**CAP2 – Adenylyl cyclase-associated protein, Sus scrofa**

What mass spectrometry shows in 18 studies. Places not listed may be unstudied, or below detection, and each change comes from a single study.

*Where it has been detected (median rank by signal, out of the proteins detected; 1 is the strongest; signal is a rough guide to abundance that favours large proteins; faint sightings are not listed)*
- cerebral cortex	rank 260 of 4600 (1 study)
- caudate nucleus	rank 300 of 5100 (1 study)
- pancreatic ductal organoids	rank 560 of 8300 (1 study)
- skeletal muscle	rank 320 of 1900 (2 studies, 300 to 340)
- left atrium	rank 640 of 5200 (1 study)
- left ventricle	rank 650 of 5000 (1 study)
- right ventricle	rank 680 of 5000 (1 study)
- blood plasma	rank 310 of 1000 (1 study)
- longissimus dorsi muscle	rank 720 of 5100 (1 study)
- fermented sausage (Sus scrofa with Lactococcus lactis)	rank 480 of 1900 (1 study)
- right atrium	rank 800 of 5200 (1 study)
- heart	rank 610 of 1400 (1 study)
- small intestine submucosa	rank 600 of 1300 (1 study)
- heart left ventricle	rank 840 of 2400 (2 studies, 500 to 1200)
- heart	rank 960 of 2400 (1 study)
- lung lower lobe	rank 1300 of 3200 (1 study)
- vocal fold	rank 970 of 1600 (1 study)
- lung upper lobe	rank 1400 of 2900 (1 study)
- lung	rank 2200 of 6100 (1 study)
- lung	rank 2200 of 4600 (1 study)
- pancreas	rank 2800 of 6500 (2 studies, 1400 to 4200)
- pituitary gland	rank 3300 of 6400 (1 study)

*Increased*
- 6 months vs 0 months old, large-body Lijiang pigs — longissimus dorsi muscle of large-body Lijiang pigs — 2.1x (n=3)